# PP_2361 Chaperone protein, Pseudomonas putida [Q88KC9]

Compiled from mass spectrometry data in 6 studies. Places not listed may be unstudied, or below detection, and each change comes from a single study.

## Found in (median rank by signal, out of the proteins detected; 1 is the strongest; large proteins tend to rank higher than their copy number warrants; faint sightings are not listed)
cultured cells: rank 930 of 2100 (6 studies, 760 to 1300)

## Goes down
engineered Pseudomonas putida KT2440 strain grown in M9 minimal medium | L-malate added to D-alanine vs D-alanine alone | quantified only in alanine (n=3)
Pseudomonas putida KT2440 CRISPRi strains engineered for isoprenol production | CRISPRi PP_0368+PP_0751+PP_4189 vs control strain | 3.3× (n=3)
Pseudomonas putida KT2440 cells | 50 uM PQQ vs DMSO, start-phase culture | 1.7× (n=4)